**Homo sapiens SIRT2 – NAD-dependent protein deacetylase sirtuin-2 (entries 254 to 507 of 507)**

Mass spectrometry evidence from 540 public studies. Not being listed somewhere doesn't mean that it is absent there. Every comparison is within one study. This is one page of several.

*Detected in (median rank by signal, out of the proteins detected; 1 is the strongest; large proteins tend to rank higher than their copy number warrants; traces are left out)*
MIA PaCa-2 cells — #3700 of 6100 (3 studies, 3400 to 4700)
pancreatic stroma — #3500 of 5300 (1 study)
liver metastasis — #4000 of 7000 (1 study)
NCI-H929 cells — #4400 of 8500 (1 study)
kidney tubulointerstitium — #3900 of 6800 (1 study)
valve interstitial cells — #4200 of 7600 (1 study)
peripheral blood leukemia cells — #3600 of 5600 (1 study)
PC-3 cells — #4100 of 7500 (5 studies, 2600 to 4800)
KG-1a cells — #3700 of 6000 (1 study)
tumor — #3800 of 6200 (1 study)
VCaP cells — #4000 of 7100 (1 study)
pancreas — #3800 of 6200 (1 study)
HCCLM3 cells — #3700 of 5800 (1 study)
dermal microvascular endothelial cells — #4000 of 6700 (2 studies, 3500 to 4500)
sperm — #3400 of 5000 (3 studies, 2700 to 3800)
KM12C cells — #4000 of 6800 (1 study)
A549 cells — #4300 of 8000 (8 studies, middle half 3200 to 5200)
HFFF2 cells — #4000 of 6700 (1 study)
prostate cancer organoids — #4100 of 7100 (1 study)
T47D cells — #3900 of 6200 (2 studies, 3000 to 4700)
U-87 MG cells — #4300 of 7900 (2 studies, 4100 to 4600)
LNCaP AI cells — #4000 of 6700 (1 study)
BLM cells — #4300 of 7700 (1 study)
HFFF2 cells (Homo sapiens with Human betaherpesvirus 5) — #4100 of 6800 (1 study)
vertebra — #3700 of 5700 (1 study)
SH-SY5Y cells — #4600 of 8600 (8 studies, middle half 4000 to 4900)
OCI-Ly1 cells — #4400 of 7900 (1 study)
bronchial epithelial cells (Homo sapiens with Severe acute respiratory syndrome coronavirus 2) — #3600 of 5400 (1 study)
pancreatic islets — #4200 of 6900 (1 study)
DAOY cells — #4200 of 7000 (1 study)
pancreatic tumor — #4500 of 8200 (2 studies, 4100 to 5000)
umbilical vein endothelial cells — #3900 of 5900 (3 studies, 3400 to 4000)
GAMG cells — #4100 of 6600 (1 study)
patient-derived tumoroids — #4100 of 6600 (1 study)
H1299 cells — #4400 of 7500 (2 studies, 4400 to 4500)
HT-29 cells — #5000 of 9400 (2 studies, 4900 to 5000)
KM12SM cells — #4200 of 6700 (1 study)
colorectal adenoma — #4000 of 6300 (2 studies, 3500 to 4600)
MCF-7 cells — #4400 of 7400 (11 studies, middle half 3700 to 4800)
AML cells — #4000 of 6000 (3 studies, 1800 to 4200)
liver sinusoidal endothelial cells — #4200 of 6800 (1 study)
BT-20 cells — #4600 of 8100 (1 study)
SK-MEL-147 cells — #4600 of 8000 (1 study)
BT-474 cells — #4000 of 6100 (3 studies, 2300 to 4700)
SIG-M5 cells — #4000 of 5800 (1 study)
CD4+ T cells — #4600 of 7700 (2 studies, 3900 to 5200)
PL-21 cells — #3900 of 5700 (1 study)
NCI-H660 cells — #5000 of 9500 (1 study)
ovarian tumor — #4400 of 7300 (3 studies, 4300 to 4700)
OCI-AML2 cells — #4100 of 6100 (1 study)
Kasumi-1 cells — #4000 of 5900 (1 study)
CD34+ hematopoietic stem/progenitor cells — #4400 of 7000 (1 study)
liver spheroids — #4000 of 5900 (1 study)
MDA-MB-231 cells — #4300 of 6800 (10 studies, middle half 3600 to 4600)
BE(2)-C cells — #4500 of 7400 (1 study)
exocrine pancreas parenchyma — #4000 of 5900 (1 study)
KG-1 cells — #4100 of 6000 (1 study)
T-ALL cells — #4600 of 7500 (1 study)
LPS141 cells — #4800 of 8200 (1 study)
TT cells — #4800 of 8100 (1 study)
22Rv1 cells — #4500 of 7000 (2 studies, 4300 to 4700)
A431 cells — #4800 of 8000 (2 studies, 4600 to 5000)
renal proximal tubular epithelial cells (Homo sapiens with BK polyomavirus) — #4300 of 6400 (1 study)
LS180 cells — #5600 of 11000 (1 study)
A375 cells — #5000 of 8600 (2 studies, 4600 to 5400)
lentoid bodies — #5100 of 8700 (1 study)
HCT116 cells — #5400 of 9900 (2 studies, 5000 to 5800)
MOLT-4 cells — #4300 of 6100 (1 study)
HAP1 cells — #4600 of 7200 (5 studies, 4200 to 6500)
WM239A cells — #4600 of 7200 (1 study)
cultured cancer cells — #5000 of 8300 (1 study)
urothelial cells (Homo sapiens with BK polyomavirus) — #4800 of 7500 (1 study)
giant cell tumor of bone cells — #4600 of 7000 (1 study)
Huh7 cells — #5600 of 10000 (2 studies, 5500 to 5800)
urothelial cells — #4800 of 7500 (1 study)
NCI-H2030 cells — #5000 of 7900 (1 study)
H441 cells — #4900 of 7700 (2 studies, 4500 to 5300)
ARPE-19 cells — #5100 of 8300 (1 study)
HMy2.C1R cells — #5000 of 7700 (1 study)
MCF10A cells — #4700 of 6800 (4 studies, 3200 to 5100)
HaCaT cells (Homo sapiens with Human alphaherpesvirus 1) — #4600 of 6600 (1 study)
embryonic stem cells — #5400 of 8900 (1 study)
NCI-H1975 cells — #5100 of 7900 (1 study)
colon organoids — #4900 of 7400 (1 study)
HaCaT cells — #5400 of 9000 (2 studies, 5200 to 5700)
SW620 cells — #5100 of 7900 (1 study)
mesangial cells — #4800 of 6800 (1 study)
embryoid bodies — #5500 of 9000 (1 study)
renal proximal tubular epithelial cells — #5100 of 7500 (1 study)
SK-MEL-2 cells — #5300 of 8000 (1 study)
LM2 cells — #5100 of 7400 (1 study)
SK-N-BE(2) cells — #5200 of 7600 (1 study)
U2OS cells — #5700 of 9000 (2 studies, 5200 to 6300)
HepG2 cells — #5500 of 8200 (4 studies, 4700 to 5900)

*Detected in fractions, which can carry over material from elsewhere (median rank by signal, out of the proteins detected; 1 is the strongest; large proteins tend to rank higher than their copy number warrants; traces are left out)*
brain white matter, myelin — #40 of 4600 (1 study)
spinal cord, synaptoneurosomes — #67 of 5500 (1 study)
angular gyrus, Sarkosyl-soluble fraction — #100 of 4000 (1 study)
white matter, extracellular vesicles — #120 of 3500 (1 study)
angular gyrus, sarkosyl-insoluble fraction — #190 of 7500 (1 study)
cingulate gyrus, sarkosyl-insoluble fraction — #87 of 1100 (1 study)
cerebral cortex, synaptoneurosomes — #220 of 5400 (1 study)
spinal cord, insoluble fraction — #93 of 690 (1 study)
SUM159PT cells, lipid droplets — #120 of 620 (1 study)
subventricular zone, extracellular matrix — #150 of 700 (1 study)
cerebral cortex, sarkosyl-insoluble fraction — #250 of 1800 (1 study)
hippocampus, RIPA buffer extract — #430 of 4200 (1 study)
brain, extracellular matrix — #230 of 1200 (1 study)
frontal cortex, aggregate-depleted supernatant — #280 of 1500 (1 study)
middle frontal gyrus, membranes — #460 of 1700 (1 study)
brain, sarkosyl-insoluble fraction — #620 of 2500 (1 study)
frontal cortex, sarkosyl-insoluble fraction — #620 of 2100 (1 study)
cerebral cortex, microvessels — #1200 of 6100 (1 study)

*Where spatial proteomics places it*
cytosol — NCI-H1975 cells, Flp-In 293 cells, HEK293 cells, SGBS adipocytes, SGBS preadipocytes, iNeurons

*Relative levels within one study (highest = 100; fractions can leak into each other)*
prostate cancer cell lines 100, haematopoietic and lymphoid cancer cell lines 81, kidney cancer cell lines 67, thyroid cancer cells 65, down to esophagus cancer cell lines 34
HCC1419 cells 100, MDA-MB-157 cells 90, HCC1143 cells 42, MCF7 cells 38, down to HCC38 cells 29
HCC1599 cells 100, MDA-MB-453 cells 78, SUM185PE cells 71, HCC2157 cells 65, down to MDA-MB-468 cells 57
foreskin fibroblasts 100, embryoid bodies 50, embryonic stem cells 32
foreskin fibroblasts 100, embryoid bodies 76, embryonic stem cells 42
UT-7 cells 100, U-937 cells 99, RS4;11 cells 86, MV4-11 cells 79, down to HL-60 cells 12
SK-MEL-1 cells 100, SK-MEL-3 cells 81, SH-4 cells 65, RPMI-7951 cells 60, down to G-361 cells 50
Kasumi-10 cells 100, COG-LL-394h cells 96, COG-LL-355h cells 87, 380 cells 85, down to TANOUE cells 29
COR-L24 cells 100, SU.86.86 cells 71, TT cells 48, KYSE-270 cells 14
HUVEC 100, iPSC-derived endothelial cells 62, induced pluripotent stem cells 9
SNU-182 cells 100, SNU-387 cells 78, PLC/PRF/5 cells 40, HuH-1 cells 31, down to HuH-6 cells 5
K562 cells 100, BLM cells 81, A431 cells 72, Jurkat cells 71, down to SK-MEL-2 cells 50
AsPC-1 cells 100, PANC-1 cells 75, SW1990 cells 52, MIA PaCa-2 cells 45, down to Panc 10.05 cells 9
SNU-182 cells 100, SNU-387 cells 78, PLC/PRF/5 cells 40, HuH-1 cells 31, down to Huh-6 cells 5

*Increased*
human A549 lung adenocarcinoma cells; bleomycin (60 ug/mL, 72 h) vs DMSO control: 1.6× (n=5)
human A549 lung adenocarcinoma cells; dexamethasone (1 µM, 48 h) vs untreated: 1.8× (n=4)
human A549 lung carcinoma cells; cisplatin vs dimethylformamide vehicle: 1.6× (n=5)
human cerebral organoids derived from stem cells; day 70 vs day 0 of differentiation: 1.7× (n=4)
human cerebral organoids derived from stem cells; day 120 vs day 0 of differentiation: 2× (n=4)
10-week cortical organoids differentiated from human induced pluripotent stem cells vs human induced pluripotent stem cells (UCLiOO017-A-1 line); cortical organoids (IDMA medium) vs undifferentiated iPSCs: quantified only in IDMA organoid (n=3)
10-week cortical organoids differentiated from human induced pluripotent stem cells vs human induced pluripotent stem cells (UCLiOO017-A-1 line); cortical organoids (BrainPhys medium) vs undifferentiated iPSCs: quantified only in BrainPhys organoid (n=3)
human neural stem cells differentiated in culture for 14 days vs human neural stem cells in culture; 14 days of differentiation (PBS) vs undifferentiated: 2.8× (n=3)
human neocortex-derived neuroepithelial stem cell cultures; 30 days of differentiation vs undifferentiated stem cells: 4.3× (n=3)
human neocortex-derived neuroepithelial stem cell cultures; 60 days of differentiation vs undifferentiated stem cells: 4.5× (n=3)
human neocortex-derived neuroepithelial stem cell cultures; 90 days of differentiation vs undifferentiated stem cells: 5.9× (n=3)
human neocortex-derived neuroepithelial stem cell cultures; 120 days of differentiation vs undifferentiated stem cells: 3.1× (n=2)
adipocytes differentiated in culture from stromal vascular fraction cells of human subcutaneous adipose tissue; rosiglitazone vs solvent control: 2.1× (n=7)
embryoid bodies differentiated from human hi12 iPSCs vs human hi12 induced pluripotent stem cells; embryoid bodies vs iPSCs: 1.9× (n=3)
embryoid bodies differentiated from human H9 embryonic stem cells vs human H9 embryonic stem cells; embryoid body differentiation vs undifferentiated stem cells: 1.5× (n=3)
embryoid bodies differentiated from human HS980 embryonic stem cells vs human HS980 embryonic stem cells; embryoid body differentiation vs undifferentiated stem cells: 1.7× (n=3)
human HCC827 lung adenocarcinoma cells; gefitinib-resistant HCC827/GR vs parental HCC827: 1.7× (n=3)
mitoplasts from human HEK293 cells; ATPAF1, ATPAF2 and FMC1 triple knockout vs wild type: 1.7× (n=2)
human HEK293T cells; chronic heat stress 39 °C for 4 days vs 37 °C, Hsp90α knockout: 1.8× (n=3)
human HEK293T cells; DMAC1 knockout vs wild type: 1.6× (n=3)
human embryonic stem cell-derived skeletal muscle myotubes (GENEA016 line) differentiated in culture; follistatin vs untreated: 1.6× (n=3)
human hTERT RPE-1 retinal pigment epithelial cells; ionizing radiation-induced senescence vs proliferating cells: 1.9× (n=4)
induced hepatocytes differentiated from human iPSCs in culture vs human induced pluripotent stem cells; induced hepatocytes vs iPSCs, both control: quantified only in iHep control (n=5)
human hiPSC-derived Ngn2-induced neurons vs human hiPSCs; Ngn2-induced neurons (18 days) vs hiPSCs: 70× (n=2)
H9 human embryonic stem cells differentiating into induced neurons by NGN2 induction; day 2 vs day 0 of neuronal differentiation: 2× (n=2)
H9 human embryonic stem cells differentiating into induced neurons by NGN2 induction; day 4 vs day 0 of neuronal differentiation: 2.9× (n=2)
H9 human embryonic stem cells differentiating into induced neurons by NGN2 induction; day 6 vs day 0 of neuronal differentiation: 3.6× (n=2)
H9 human embryonic stem cells differentiating into induced neurons by NGN2 induction; day 8 vs day 0 of neuronal differentiation: 5.3× (n=2); this study has 2 more such comparisons
human iPSC-derived cells carrying doxycycline-inducible NGN2, cultured feeder-free; day 7 of neuronal induction vs undifferentiated iPSCs: quantified only in Day 7 neurons (n=3)
human iPSC-derived cells carrying doxycycline-inducible NGN2, cultured feeder-free; day 14 of neuronal induction vs undifferentiated iPSCs: quantified only in Day 14 neurons (n=3)
human iPSC-derived endothelial cells vs human induced pluripotent stem cells; iPSC-derived endothelial cells (day 21) vs undifferentiated iPSCs: 6.8× (n=3)
human induced pluripotent stem cells differentiated into keratinocytes in culture; day 17 of differentiation vs day 0: 3.6× (n=5)
human KOLF2.1J iPSCs differentiated into neurons in culture; day 3 of neuronal differentiation vs undifferentiated iPSCs: 2.3× (n=5)
human KOLF2.1J iPSCs differentiated into neurons in culture; day 7 of neuronal differentiation vs undifferentiated iPSCs: 8.6× (n=5)
human KOLF2.1J iPSCs differentiated into neurons in culture; day 10 of neuronal differentiation vs undifferentiated iPSCs: 19× (n=5)
human KOLF2.1J iPSCs differentiated into neurons in culture; day 14 of neuronal differentiation vs undifferentiated iPSCs: 24× (n=5); this study has 2 more such comparisons
human Ff-I01 iPSCs differentiated into hepatocyte-like cells in 2D culture; day 4 of differentiation vs day 0 iPSCs: 1.8× (n=2)
human Ff-I01 iPSCs differentiated into hepatocyte-like cells in 2D culture; day 11 of differentiation vs day 0 iPSCs: 1.4× (n=3)
human Ff-I01 iPSCs differentiated into hepatocyte-like cells in 2D culture; day 13 of differentiation vs day 0 iPSCs: 1.9× (n=3)
human Ff-I01 iPSCs differentiated into hepatocyte-like cells in 2D culture; day 17 of differentiation vs day 0 iPSCs: 5.4× (n=2)
human Ff-I01 iPSCs differentiated into hepatocyte-like cells in 2D culture; day 21 of differentiation vs day 0 iPSCs: 4.5× (n=3)
human jejunal enteroids derived from adult stem cells; basal-out suspension culture vs Matrigel culture, both in differentiation medium for 6 days: 4.6× (n=4)
human jejunal enteroids derived from adult stem cells; apical-out suspension culture vs Matrigel culture, both in differentiation medium for 6 days: 7.8× (n=4)
immortalized human KM155C25 skeletal muscle satellite cells; differentiation day 1 (24 h) vs proliferating myoblasts (day -1): 1.6× (n=3)
immortalized human KM155C25 skeletal muscle satellite cells; differentiation day 2 (48 h) vs proliferating myoblasts (day -1): 3.1× (n=3)
immortalized human KM155C25 skeletal muscle satellite cells; differentiation day 3 (72 h) vs proliferating myoblasts (day -1): 4.2× (n=3)
immortalized human KM155C25 skeletal muscle satellite cells; differentiation day 4 (96 h) vs proliferating myoblasts (day -1): 4.2× (n=3)
human LNCaP prostate cancer cells vs human RWPE-1 benign prostate epithelial cells; LNCaP prostate cancer cells vs benign RWPE-1 cells, both in MEM: 2.2× (n=3)
human LUHMES cells differentiated towards neurons in culture; day 15 of differentiation vs day 0, wild type: quantified only in WT day 15 (n=3)
human MCF7 breast cancer cells; STARD7 shRNA knockdown vs control shRNA: 1.6× (n=3)
human MCF7 breast cancer cells; tamoxifen-resistant (TAMR) vs parental, both serum-starved and unstimulated: 1.7× (n=3)
human MCF7 breast cancer cells; tamoxifen-resistant (TAMR) cells with 4-hydroxytamoxifen vs parental cells in normal medium: 1.7× (n=3)
human MDA-MB-231 breast cancer cells; PLXNB2 siRNA knockdown vs control siRNA, both as clusters: 2× (n=3)
human MDA-MB-231 breast cancer cells; palbociclib (7 days) vs DMSO, in serum-containing medium: 1.4× (n=2)
human MDA-MB-231 breast cancer cells; palbociclib (7 days) vs DMSO, serum-free medium for the last 24 h: 1.4× (n=3)
human MO3.13 oligodendroglial cell line; PMA (96 h) vs untreated: 1.8× (n=3)
immortalized human skeletal muscle cells (7304.1 line) in differentiation medium vs immortalized human skeletal muscle cells (7304.1 line) in proliferation medium; differentiation medium vs proliferation medium: 3.2× (n=3)
primary human myotubes differentiated in culture from skeletal muscle myoblasts in serum-free medium; IGF1 supplementation vs none, day 3 of differentiation: 1.6× (n=4)
primary human myotubes differentiated in culture from skeletal muscle myoblasts in serum-free medium; day 10 vs day 1 of differentiation, without IGF1: 4.6× (n=4)
primary human myotubes differentiated in culture from skeletal muscle myoblasts in serum-free medium; day 10 vs day 1 of differentiation, with IGF1: 4.2× (n=4)
human high-grade serous ovarian cancer cells; BCL2 inhibitor (72 h) vs DMSO: 1.8× (n=3)
human high-grade serous ovarian cancer cells; MEK inhibitor (72 h) vs DMSO: 1.6× (n=3)
human pancreatic ductal adenocarcinoma cells; sotorasib (5 days) vs DMSO: 1.5× (n=3)
human pancreatic ductal adenocarcinoma cells; JWJ-01-306 (5 days) vs DMSO: 1.6× (n=3)
human RD embryonal rhabdomyosarcoma cells; STAU1 knockdown vs control: 2.2× (n=3)
human ReNcell neural stem cells differentiated into neurons; day 3 vs day 0 of neuronal induction, 2D culture: 2.5× (n=2)
human ReNcell neural stem cells differentiated into neurons; day 8 vs day 0 of neuronal induction, 2D culture: 3.7× (n=2)
human ReNcell neural stem cells differentiated into neurons; day 18 vs day 0 of neuronal induction, 2D culture: 4.3× (n=2)
human ReNcell neural stem cells differentiated into neurons; day 8 vs day 0 of neuronal induction, 3D culture: 2.3× (n=2)
human ReNcell neural stem cells differentiated into neurons; day 18 vs day 0 of neuronal induction, 3D culture: 2.6× (n=2)
human SH-SY5Y neuroblastoma cells; differentiated vs undifferentiated, wild type: 6.4× (n=3)
human SH-SY5Y neuroblastoma cells; FT671 vs DMSO, undifferentiated: 4.2× (n=3)
vastus lateralis skeletal muscle of adult men; long-term endurance training vs untrained, in men: 1.4× (n=9)
human SW1222 colorectal cancer cells; hypoxia vs normoxia, both at pH 6.4: 1.8× (n=3)
human naive pluripotent stem cells differentiated in 2D culture toward trophectoderm; 2% DMSO vs N2B27 medium without DMSO: 2×

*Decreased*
human A549 lung epithelial cells carrying an ISG15-promoter Renilla reporter (AIR cells); IFN-beta deltaS13 10x vs mock: 1.8× (n=3)
primary B cells isolated from human peripheral blood and cultured; EBV infection (2 days) vs uninfected: 1.3× (n=3)
primary B cells isolated from human peripheral blood and cultured; EBV infection (4 days) vs uninfected: 1.3× (n=3)
brain microvessels isolated from post-mortem human cortex; development group (neonates and infants) vs children and adults: 8.6× (n=10)
human iPSC-derived NGN2-induced glial-free excitatory neurons (igNeurons) differentiated from iPSCs; 9 days of differentiation vs undifferentiated iPSCs: 1.8× (n=3)
human iPSC-derived NGN2-induced glial-free excitatory neurons (igNeurons) differentiated from iPSCs; day 40 neurons vs undifferentiated iPSCs: 1.8× (n=3)
human induced pluripotent stem cells 201B7 vs human dermal fibroblasts HDF1388 in culture; iPSC 201B7 vs parental dermal fibroblasts: 8.8× (n=3)
human K029A melanoma cells; chronic BRAF-inhibitor resistant vs parental, both DMSO-treated: 1.9× (n=3)
human MDA-MB-231 triple-negative breast cancer cells; cisplatin-resistant vs cisplatin-sensitive: 1.9× (n=3)
laser-microdissected cells from formalin-fixed prostate tissue of a patient with signet ring cell carcinoma; signet ring carcinoma cells vs non-cancerous epithelial cells: 1.8× (n=3)
human induced pluripotent stem cell-derived retinal pigment epithelium monolayers; 48 h after enzymatic dissociation vs undissociated monolayer: 1.4× (n=3)
human SW620 colorectal adenocarcinoma cells vs human SW480 colorectal adenocarcinoma cells; SW620 vs SW480 cells: 1.3× (n=3)
laser-microdissected formalin-fixed post-mortem human brain tissue; MS chronic inactive lesion vs control white matter: 20× (n=3)
laser-microdissected formalin-fixed post-mortem human brain tissue; MS chronic inactive lesion vs MS periplaque white matter: 17× (n=3)

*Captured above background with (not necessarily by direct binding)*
streptavidin pull-downs of mitochondrial fractions from human cultured cells expressing TurboID (BF) fusions; ATP5A pull-down vs mitochondrial-targeted control, empty vector, DMSO: 2.4× (n=3)
BioID streptavidin pull-downs of BirA*-GR from human Flp-In T-REx 293 cells vs streptavidin pull-downs of BirA* control from human Flp-In T-REx 293 cells; BirA*-GR pull-down vs BirA* alone, both vehicle-treated: quantified only in GR vehicle (n=2)
streptavidin pull-downs of BioID-labelled proteins from human Flp-In T-REx 293 cells; PIH1D1 BioID vs EGFP BioID, with FBS: 3.1× (n=3)
streptavidin pull-downs from human HEK293 cells; BirA*Flag-tLT330 pull-down vs BirA*Flag alone: 20× (n=3)
streptavidin pull-downs of miniTurbo proximity labelling in human Flp-In T-REx 293 cells; RIPK2-miniTurbo pull-down vs GFP-miniTurbo, both DMSO: 4.1× (n=3)
streptavidin pull-downs of biotinylated proteins from human HEK293 DPP9 knockout Flp-In T-REx cells; HA-miniTurboID-DPP9 S730A pull-down vs cells without bait, both with thapsigargin: quantified only in mTB-DPP9 S730A bait (n=2)
streptavidin pull-downs from human HEK293T (Flp-In T-REx 293) cells with tetracycline-induced expression of the biotin ligase BirA*, grown with biotin; PSMC2-BirA* pull-down vs BirA* alone: 4.4× (n=4)
streptavidin pull-downs of biotinylated proteins from human HMC-1.2 mast cell leukemia cells expressing IRE1β-TurboID vs streptavidin pull-downs of biotinylated proteins from human HMC-1.2 mast cell leukemia cells expressing V5-TurboID; IRE1β-TurboID vs V5-TurboID control, both with DMSO: quantified only in IRE1b DMSO (n=3)
streptavidin pull-downs of biotinylated proteins from human HMC-1.2 mast cell leukemia cells expressing IRE1β-TurboID vs streptavidin pull-downs of biotinylated proteins from human HMC-1.2 mast cell leukemia cells expressing V5-TurboID; IRE1β-TurboID vs V5-TurboID control, both with tunicamycin: quantified only in IRE1b TM (n=3)
streptavidin pull-downs of biotinylated proteins from human Jurkat T cells; Kv1.3-TurboID fusion pull-down vs non-TurboID control pull-down: quantified only in Kv1.3-TurboID (n=3)

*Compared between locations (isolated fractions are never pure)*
extracellular vesicles isolated by density gradient from postmortem brain tissue of individuals with Alzheimer's disease; density fraction 4 (endo-lysosomal-enriched EVs) vs fraction 1 (plasma membrane-enriched EVs): 2.1× lower (n=8)
extracellular vesicles isolated by density gradient from postmortem brain tissue of individuals with Alzheimer's disease; density fraction 7 (mitochondria-enriched EVs) vs fraction 4 (endo-lysosomal-enriched EVs): 1.5× lower (n=8)
extracellular vesicles isolated by density gradient from postmortem brain tissue of individuals with Alzheimer's disease; density fraction 8 vs fraction 1: 4.1× lower (n=5)
Homo sapiens; cancer-associated fibroblasts vs cancer cell lines: 1.8× higher (n=3)
cortical brain tissue of healthy adult humans; isolated cerebral vessels vs bulk cortical tissue: 9.6× lower (n=4)
Homo sapiens; fibroblasts vs iPSCs: 6.2× higher (n=3)
Homo sapiens; foreskin fibroblasts vs H9 embryonic stem cells: 3.1× higher (n=3)
Homo sapiens; foreskin fibroblasts vs HS980 embryonic stem cells: 2.3× higher (n=3)
Homo sapiens; immortalized HCMEC/D3 cells vs primary HBMVEC: 3.4× lower (n=3)
Homo sapiens HEK293F cells; nuclear fraction vs cytoplasmic fraction: 3.4× lower (n=4)
Homo sapiens; HUVECs vs iPSCs: 8.1× higher (n=3)
Homo sapiens iPSC-derived cortical neurons; neurites vs somata, wild-type ZNF804A: 2.7× higher (n=5)
Homo sapiens; hSYN1::dTomato+ neurons vs SOX2::EGFP+ progenitors at day 40: 1.9× higher (n=3)
Homo sapiens; hSYN1::dTomato+ neurons vs SOX2::EGFP+ progenitors at day 60: 1.7× higher (n=3)
Homo sapiens; hSYN1::dTomato+ neurons vs SOX2::EGFP+ progenitors at day 90: 1.4× higher (n=3)
Homo sapiens; hSYN1::dTomato+ neurons vs SOX2::EGFP+ progenitors at day 120: 1.3× higher (n=3)
Homo sapiens; stroma vs tumor epithelium: 2.2× higher (n=15)
Homo sapiens; whole adipose tissue vs stromal vascular fraction: 1.9× higher (n=7)
laser-microdissected formalin-fixed post-mortem human brain tissue; white matter vs cortex in control brain: 8.8× higher (n=3)

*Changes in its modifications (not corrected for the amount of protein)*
S23 phosphorylation (Q8IXJ6): human U251 glioblastoma cells; 10 µM ALGERNON (72 h) vs untreated: 1.5× lower (n=4)
S23 and/or S25 phosphorylation (Q8IXJ6): differentiated human SGBS adipocytes at day 12; 2 µM rosiglitazone vs solvent control: 2.9× higher (n=4)
S25 phosphorylation (Q8IXJ6): human U251 glioblastoma cells; 10 µM ALGERNON (72 h) vs untreated: 1.5× lower (n=4)
S366 phosphorylation (Q8IXJ6): human ML-1 cells; 10% serum (10 min) vs untreated: 13× lower (n=4)
S368 phosphorylation (Q8IXJ6): human retinal pigment epithelial cells; okadaic acid vs untreated: 1.3× lower (n=3)
S368 phosphorylation (Q8IXJ6): human RPE-1 retinal pigment epithelial cells; DYRK1A(WT)-SFB overexpression vs parental: 1.5× lower (n=4)
S368 phosphorylation (Q8IXJ6): human RPE-1 retinal pigment epithelial cells; kinase-dead DYRK1A(K188R)-SFB vs wild-type DYRK1A-SFB overexpression: 1.4× higher (n=4)
S368 phosphorylation (Q8IXJ6): differentiated human SGBS adipocytes at day 12; 2 µM rosiglitazone vs solvent control: 55× higher (n=4)
T365 phosphorylation (Q8IXJ6): differentiated human SGBS adipocytes at day 12; 2 µM rosiglitazone vs solvent control: quantified only in rosiglitazone (n=4)